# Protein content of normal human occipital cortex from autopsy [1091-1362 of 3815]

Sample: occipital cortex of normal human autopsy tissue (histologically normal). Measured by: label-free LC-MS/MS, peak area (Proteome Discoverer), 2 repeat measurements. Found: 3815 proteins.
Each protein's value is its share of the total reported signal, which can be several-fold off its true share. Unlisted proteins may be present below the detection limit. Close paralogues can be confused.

- COPS3 – COP9 signalosome complex subunit 3 | 76 ppm
- HSDL2 – Hydroxysteroid dehydrogenase-like protein 2 | 76 ppm
- ERLIN1 – Erlin-1 | 76 ppm, detected in 1 of 2
- MYO5C – Unconventional myosin-Vc | 76 ppm
- SNX3 – Sorting nexin-3 | 76 ppm
- ARPC2 – Actin-related protein 2/3 complex subunit 2 | 76 ppm
- PSMB3 – Proteasome subunit beta type-3 | 76 ppm
- SERPINA3 – Alpha-1-antichymotrypsin | 76 ppm
- DNAJB2 – DnaJ homolog subfamily B member 2 | 76 ppm
- ASAH1 – Acid ceramidase | 75 ppm
- NUDT11 – Diphosphoinositol polyphosphate phosphohydrolase 3-beta | 75 ppm
- DGLUCY – D-glutamate cyclase, mitochondrial | 75 ppm
- AK3 – GTP:AMP phosphotransferase AK3, mitochondrial | 75 ppm
- RPS2 – Small ribosomal subunit protein uS5 | 75 ppm
- MPI – Mannose-6-phosphate isomerase | 75 ppm
- FLOT2 – Flotillin-2 | 74 ppm
- ELAVL1 – ELAV-like protein 1 | 74 ppm
- LTA4H – Leukotriene A-4 hydrolase | 74 ppm
- SHTN1 – Shootin-1 | 74 ppm
- CPNE8 – Copine-8 | 74 ppm
- WARS1 – Tryptophan--tRNA ligase, cytoplasmic | 74 ppm
- RHOT1 – Mitochondrial Rho GTPase 1 | 73 ppm
- ATL1 – Atlastin-1 | 73 ppm
- FLOT1 – Flotillin-1 | 73 ppm
- MT1H – Metallothionein-1H | 73 ppm, detected in 1 of 2
- GMFB – Glia maturation factor beta | 73 ppm
- B2M – Beta-2-microglobulin | 73 ppm
- ARHGAP1 – Rho GTPase-activating protein 1 | 73 ppm
- DPYSL4 – Dihydropyrimidinase-related protein 4 | 73 ppm
- SLC44A2 – Choline transporter-like protein 2 | 73 ppm
- STX12 – Syntaxin-12 | 73 ppm
- DDX39A – ATP-dependent RNA helicase DDX39A | 72 ppm
- AKR1A1 – Aldo-keto reductase family 1 member A1 | 72 ppm
- GIT2 – ARF GTPase-activating protein GIT2 | 72 ppm
- ACTR3B – Actin-related protein 3B | 72 ppm
- CPNE6 – Copine-6 | 72 ppm
- CRYL1 – Lambda-crystallin homolog | 72 ppm
- MPP2 – MAGUK p55 subfamily member 2 | 71 ppm
- C1QBP – Complement component 1 Q subcomponent-binding protein, mitochondrial | 71 ppm, detected in 1 of 2
- PTGR1 – Prostaglandin reductase 1 | 71 ppm
- ILF3 – Interleukin enhancer-binding factor 3 | 71 ppm
- UBQLN4 – Ubiquilin-4 | 71 ppm
- TPT1 – Translationally-controlled tumor protein | 71 ppm
- RPL7 – Large ribosomal subunit protein uL30 | 71 ppm
- GLRX – Glutaredoxin-1 | 71 ppm
- CMPK1 – UMP-CMP kinase | 71 ppm
- CHGA – Chromogranin-A | 71 ppm
- ATP6AP1 – V-type proton ATPase subunit S1 | 71 ppm
- AGAP3 – Arf-GAP with GTPase, ANK repeat and PH domain-containing protein 3 | 70 ppm
- RPS6KA1 – Ribosomal protein S6 kinase alpha-1 | 70 ppm
- RPS6KA3 – Ribosomal protein S6 kinase alpha-3 | 70 ppm
- GATD1 – Glutamine amidotransferase-like class 1 domain-containing protein 1 | 70 ppm
- PDHX – Pyruvate dehydrogenase protein X component, mitochondrial | 70 ppm
- REEP5 – Receptor expression-enhancing protein 5 | 70 ppm
- ATP6V0A4 – V-type proton ATPase 116 kDa subunit a 4 | 70 ppm
- PSMB6 – Proteasome subunit beta type-6 | 69 ppm
- SAA1 – Serum amyloid A-1 protein | 69 ppm
- TLN2 – Talin-2 | 69 ppm
- MYO5B – Unconventional myosin-Vb | 69 ppm
- RPL30 – Large ribosomal subunit protein eL30 | 68 ppm
- IGHG4 – Immunoglobulin heavy constant gamma 4 | 68 ppm
- STXBP5 – Syntaxin-binding protein 5 | 68 ppm
- CALML3 – Calmodulin-like protein 3 | 68 ppm
- PGRMC1 – Membrane-associated progesterone receptor component 1 | 68 ppm
- IPO5 – Importin-5 | 68 ppm
- GARS1 – Glycine--tRNA ligase | 67 ppm
- SF3A1 – Splicing factor 3A subunit 1 | 67 ppm
- MACROH2A2 – Core histone macro-H2A.2 | 67 ppm
- AP3S1 – AP-3 complex subunit sigma-1 | 66 ppm
- SLC6A11 – Sodium- and chloride-dependent GABA transporter 3 | 66 ppm
- TWF2 – Twinfilin-2 | 66 ppm
- KRT2 – Keratin, type II cytoskeletal 2 epidermal | 66 ppm
- PMP2 – Myelin P2 protein | 66 ppm
- TPR – Nucleoprotein TPR | 66 ppm
- LCK – Tyrosine-protein kinase Lck | 66 ppm
- CNPY2 – Protein canopy homolog 2 | 66 ppm
- APEH – Acylamino-acid-releasing enzyme | 66 ppm
- CSNK2B – Casein kinase II subunit beta | 66 ppm
- CPNE3 – Copine-3 | 66 ppm
- COMT – Catechol O-methyltransferase | 65 ppm
- RTRAF – RNA transcription, translation and transport factor protein | 65 ppm
- CKAP5 – Cytoskeleton-associated protein 5 | 65 ppm
- HDGFL3 – Hepatoma-derived growth factor-related protein 3 | 65 ppm
- RPS7 – Small ribosomal subunit protein eS7 | 65 ppm
- LONP1 – Lon protease homolog, mitochondrial | 65 ppm
- NOVA2 – RNA-binding protein Nova-2 | 65 ppm
- SARS2 – Serine--tRNA ligase, mitochondrial | 65 ppm
- ADAP1 – Arf-GAP with dual PH domain-containing protein 1 | 64 ppm
- GSR – Glutathione reductase, mitochondrial | 64 ppm
- SEC22B – Vesicle-trafficking protein SEC22b | 64 ppm
- EIF5A – Eukaryotic translation initiation factor 5A-1 | 64 ppm
- PCCA – Propionyl-CoA carboxylase alpha chain, mitochondrial | 64 ppm
- PGM2L1 – Glucose 1,6-bisphosphate synthase | 64 ppm
- ACP1 – Low molecular weight phosphotyrosine protein phosphatase | 64 ppm, detected in 1 of 2
- AK4 – Adenylate kinase 4, mitochondrial | 64 ppm
- ACAA2 – 3-ketoacyl-CoA thiolase, mitochondrial | 64 ppm
- EPRS1 – Bifunctional glutamate/proline--tRNA ligase | 64 ppm
- RPL18 – Large ribosomal subunit protein eL18 | 64 ppm
- PSMD8 – 26S proteasome non-ATPase regulatory subunit 8 | 64 ppm
- PI4KA – Phosphatidylinositol 4-kinase alpha | 64 ppm
- RAD23A – UV excision repair protein RAD23 homolog A | 64 ppm
- HSD17B12 – Very-long-chain 3-oxoacyl-CoA reductase | 64 ppm
- RPL23A – Large ribosomal subunit protein uL23 | 64 ppm
- NARS1 – Asparagine--tRNA ligase, cytoplasmic | 63 ppm
- PSD3 – PH and SEC7 domain-containing protein 3 | 63 ppm
- DIRAS2 – GTP-binding protein Di-Ras2 | 63 ppm
- RTCB – RNA-splicing ligase RtcB homolog | 63 ppm
- SORBS1 – Sorbin and SH3 domain-containing protein 1 | 63 ppm
- ACADVL – Very long-chain specific acyl-CoA dehydrogenase, mitochondrial | 63 ppm
- CD44 – CD44 antigen | 63 ppm
- RPS10 – Small ribosomal subunit protein eS10 | 63 ppm
- PSMD4 – 26S proteasome non-ATPase regulatory subunit 4 | 63 ppm
- OSTF1 – Osteoclast-stimulating factor 1 | 62 ppm
- MAPRE1 – Microtubule-associated protein RP/EB family member 1 | 62 ppm
- ACYP1 – Acylphosphatase-1 | 62 ppm
- ENDOD1 – Endonuclease domain-containing 1 protein | 62 ppm
- LASP1 – LIM and SH3 domain protein 1 | 62 ppm
- PDIA4 – Protein disulfide-isomerase A4 | 62 ppm
- KYAT3 – Kynurenine--oxoglutarate transaminase 3 | 62 ppm
- PTGES2 – Prostaglandin E synthase 2 | 62 ppm
- GRIA2 – Glutamate receptor 2 | 62 ppm
- DDB1 – DNA damage-binding protein 1 | 62 ppm
- GGCT – Gamma-glutamylcyclotransferase | 62 ppm
- ALCAM – CD166 antigen | 62 ppm
- AP3M2 – AP-3 complex subunit mu-2 | 62 ppm
- GSTT2B – Glutathione S-transferase theta-2B | 62 ppm
- CPNE9 – Copine-9 | 61 ppm
- BDH2 – Dehydrogenase/reductase SDR family member 6 | 61 ppm
- PPP5C – Serine/threonine-protein phosphatase 5 | 61 ppm
- MTX2 – Metaxin-2 | 61 ppm
- COPS4 – COP9 signalosome complex subunit 4 | 61 ppm
- CYRIA – CYFIP-related Rac1 interactor A | 61 ppm
- DCTN3 – Dynactin subunit 3 | 61 ppm
- PPA2 – Inorganic pyrophosphatase 2, mitochondrial | 61 ppm
- CORO1C – Coronin-1C | 61 ppm
- S100A13 – Protein S100-A13 | 61 ppm
- UBE2O – (E3-independent) E2 ubiquitin-conjugating enzyme | 61 ppm
- PPIL3 – Peptidyl-prolyl cis-trans isomerase-like 3 | 61 ppm
- PPP2R2A – Serine/threonine-protein phosphatase 2A 55 kDa regulatory subunit B alpha isoform | 61 ppm
- FAM162A – Protein FAM162A | 60 ppm
- GET3 – ATPase GET3 | 60 ppm
- CD99L2 – CD99 antigen-like protein 2 | 60 ppm
- SYT5 – Synaptotagmin-5 | 60 ppm, detected in 1 of 2
- DLG3 – Disks large homolog 3 | 60 ppm
- RIDA – 2-iminobutanoate/2-iminopropanoate deaminase | 60 ppm
- SLC6A17 – Sodium-dependent neutral amino acid transporter SLC6A17 | 60 ppm
- HSPA12B – Heat shock 70 kDa protein 12B | 60 ppm
- HNRNPL – Heterogeneous nuclear ribonucleoprotein L | 60 ppm
- FUS – RNA-binding protein FUS | 59 ppm
- CTSB – Cathepsin B | 59 ppm
- IQSEC1 – IQ motif and SEC7 domain-containing protein 1 | 59 ppm
- ICAM5 – Intercellular adhesion molecule 5 | 59 ppm
- CSE1L – Exportin-2 | 59 ppm
- SURF4 – Surfeit locus protein 4 | 59 ppm
- NDUFS7 – NADH dehydrogenase [ubiquinone] iron-sulfur protein 7, mitochondrial | 59 ppm, detected in 1 of 2
- PSMD2 – 26S proteasome non-ATPase regulatory subunit 2 | 59 ppm
- ANXA1 – Annexin A1 | 59 ppm
- PIP4K2C – Phosphatidylinositol 5-phosphate 4-kinase type-2 gamma | 58 ppm
- UBXN1 – UBX domain-containing protein 1 | 58 ppm
- CAPN2 – Calpain-2 catalytic subunit | 58 ppm
- TXNL1 – Thioredoxin-like protein 1 | 58 ppm
- GABRG2 – Gamma-aminobutyric acid receptor subunit gamma-2 | 58 ppm
- KTN1 – Kinectin | 58 ppm
- VTA1 – Vacuolar protein sorting-associated protein VTA1 homolog | 58 ppm
- RPS14 – Small ribosomal subunit protein uS11 | 58 ppm
- MTAP – S-methyl-5'-thioadenosine phosphorylase | 58 ppm
- U2AF2 – Splicing factor U2AF 65 kDa subunit | 58 ppm
- RPL11 – Large ribosomal subunit protein uL5 | 57 ppm
- CHMP5 – Charged multivesicular body protein 5 | 57 ppm
- SBF1 – Myotubularin-related protein 5 | 57 ppm
- PTPN11 – Tyrosine-protein phosphatase non-receptor type 11 | 57 ppm
- RTCA – RNA 3'-terminal phosphate cyclase | 57 ppm
- STRAP – Serine-threonine kinase receptor-associated protein | 57 ppm
- SYNGAP1 – Ras/Rap GTPase-activating protein SynGAP | 57 ppm
- RAB21 – Ras-related protein Rab-21 | 57 ppm
- CRKL – Crk-like protein | 57 ppm
- TXNRD1 – Thioredoxin reductase 1, cytoplasmic | 57 ppm
- SNTA1 – Alpha-1-syntrophin | 57 ppm
- VAT1 – Synaptic vesicle membrane protein VAT-1 homolog | 56 ppm
- AKAP7 – A-kinase anchor protein 7 isoform gamma | 56 ppm
- CZIB – CXXC motif containing zinc binding protein | 56 ppm
- LAMTOR1 – Ragulator complex protein LAMTOR1 | 56 ppm
- MAPK10 – Mitogen-activated protein kinase 10 | 56 ppm
- RPS23 – Small ribosomal subunit protein uS12 | 56 ppm
- TACO1 – Translational activator of cytochrome c oxidase 1 | 56 ppm
- RPS26 – Small ribosomal subunit protein eS26 | 56 ppm
- CLVS2 – Clavesin-2 | 56 ppm
- SPTBN4 – Spectrin beta chain, non-erythrocytic 4 | 56 ppm
- GLRX5 – Glutaredoxin-related protein 5, mitochondrial | 56 ppm
- RPS27A – Ubiquitin-ribosomal protein eS31 fusion protein | 56 ppm
- SCAI – Protein SCAI | 56 ppm
- CORO2B – Coronin-2B | 56 ppm
- HPX – Hemopexin | 56 ppm
- CARS1 – Cysteine--tRNA ligase, cytoplasmic | 56 ppm
- APRT – Adenine phosphoribosyltransferase | 56 ppm
- IDH1 – Isocitrate dehydrogenase [NADP] cytoplasmic | 55 ppm
- LAP3 – Cytosol aminopeptidase | 55 ppm
- EPHB2 – Ephrin type-B receptor 2 | 55 ppm
- EPHB4 – Ephrin type-B receptor 4 | 55 ppm
- SRCIN1 – SRC kinase signaling inhibitor 1 | 55 ppm
- PLCB3 – 1-phosphatidylinositol 4,5-bisphosphate phosphodiesterase beta-3 | 55 ppm, detected in 1 of 2
- GPX4 – Phospholipid hydroperoxide glutathione peroxidase GPX4 | 55 ppm
- SYNPR – Synaptoporin | 55 ppm, detected in 1 of 2
- STOML2 – Stomatin-like protein 2, mitochondrial | 55 ppm
- TMPO – Lamina-associated polypeptide 2, isoforms beta/gamma | 55 ppm
- ARRB1 – Beta-arrestin-1 | 55 ppm
- ACBD7 – Acyl-CoA-binding domain-containing protein 7 | 55 ppm
- GPS1 – COP9 signalosome complex subunit 1 | 54 ppm
- ALAD – Delta-aminolevulinic acid dehydratase | 54 ppm
- AHNAK – Neuroblast differentiation-associated protein AHNAK | 54 ppm
- DNAJC11 – DnaJ homolog subfamily C member 11 | 54 ppm
- GUK1 – Guanylate kinase | 54 ppm
- ACO1 – Cytoplasmic aconitate hydratase | 54 ppm
- HYOU1 – Hypoxia up-regulated protein 1 | 53 ppm
- RPN1 – Dolichyl-diphosphooligosaccharide--protein glycosyltransferase subunit 1 | 53 ppm
- EIF5 – Eukaryotic translation initiation factor 5 | 53 ppm
- CA8 – Carbonic anhydrase-related protein | 53 ppm
- ABLIM2 – Actin-binding LIM protein 2 | 53 ppm
- TAF15 – TATA-binding protein-associated factor 2N | 53 ppm
- NRXN3 – Neurexin-3 | 53 ppm
- SH3GL3 – Endophilin-A3 | 53 ppm
- NTRK2 – BDNF/NT-3 growth factors receptor | 53 ppm
- C3 – Complement C3 | 53 ppm
- NRXN1 – Neurexin-1 | 53 ppm
- ERP44 – Endoplasmic reticulum resident protein 44 | 52 ppm
- SLC6A8 – Sodium- and chloride-dependent creatine transporter 1 | 52 ppm, detected in 1 of 2
- MYL9 – Myosin regulatory light polypeptide 9 | 52 ppm
- ARHGEF2 – Rho guanine nucleotide exchange factor 2 | 52 ppm
- ERLIN2 – Erlin-2 | 52 ppm
- AIFM1 – Apoptosis-inducing factor 1, mitochondrial | 52 ppm
- PPM1H – Protein phosphatase 1H | 52 ppm
- THRAP3 – Thyroid hormone receptor-associated protein 3 | 52 ppm, detected in 1 of 2
- RPS12 – Small ribosomal subunit protein eS12 | 52 ppm
- KCTD12 – BTB/POZ domain-containing protein KCTD12 | 52 ppm
- SEC23A – Protein transport protein Sec23A | 52 ppm
- DNAJA1 – DnaJ homolog subfamily A member 1 | 52 ppm
- LYPLA1 – Acyl-protein thioesterase 1 | 52 ppm
- YES1 – Tyrosine-protein kinase Yes | 52 ppm
- PTPRS – Receptor-type tyrosine-protein phosphatase S | 52 ppm
- CAMK1 – Calcium/calmodulin-dependent protein kinase type 1 | 51 ppm
- HSD17B10 – 3-hydroxyacyl-CoA dehydrogenase type-2 | 51 ppm
- KIF2A – Kinesin-like protein KIF2A | 51 ppm
- TPD52L2 – Tumor protein D54 | 51 ppm, detected in 1 of 2
- CDS2 – Phosphatidate cytidylyltransferase 2 | 51 ppm
- ATCAY – Caytaxin | 51 ppm
- PSMD11 – 26S proteasome non-ATPase regulatory subunit 11 | 51 ppm
- PSMD1 – 26S proteasome non-ATPase regulatory subunit 1 | 51 ppm
- DNAJB1 – DnaJ homolog subfamily B member 1 | 51 ppm
- ALDH1B1 – Aldehyde dehydrogenase X, mitochondrial | 51 ppm
- LANCL2 – LanC-like protein 2 | 51 ppm
- SEC13 – Protein SEC13 homolog | 51 ppm
- MAOA – Amine oxidase [flavin-containing] A | 51 ppm
- PDHA2 – Pyruvate dehydrogenase E1 component subunit alpha, testis-specific form, mitochondrial | 50 ppm
- ARF4 – ADP-ribosylation factor 4 | 50 ppm
- HTRA2 – Serine protease HTRA2, mitochondrial | 50 ppm, detected in 1 of 2
- FYN – Tyrosine-protein kinase Fyn | 50 ppm
- CADM1 – Cell adhesion molecule 1 | 50 ppm
- GSK3A – Glycogen synthase kinase-3 alpha | 50 ppm
- PSMB5 – Proteasome subunit beta type-5 | 50 ppm
- GAS7 – Growth arrest-specific protein 7 | 50 ppm
- AGL – Glycogen debranching enzyme | 50 ppm
- ABI2 – Abl interactor 2 | 50 ppm
- ESRP1 – Epithelial splicing regulatory protein 1 | 50 ppm, detected in 1 of 2
- ESRP2 – Epithelial splicing regulatory protein 2 | 50 ppm, detected in 1 of 2
- PSMB1 – Proteasome subunit beta type-1 | 50 ppm, detected in 1 of 2
- NLGN2 – Neuroligin-2 | 49 ppm
- GDAP1L1 – Ganglioside-induced differentiation-associated protein 1-like 1 | 49 ppm
- RUVBL1 – RuvB-like 1 | 49 ppm
- ISOC1 – Isochorismatase domain-containing protein 1 | 49 ppm
- DYNC1I1 – Cytoplasmic dynein 1 intermediate chain 1 | 49 ppm
- FGR – Tyrosine-protein kinase Fgr | 49 ppm
- UBXN6 – UBX domain-containing protein 6 | 49 ppm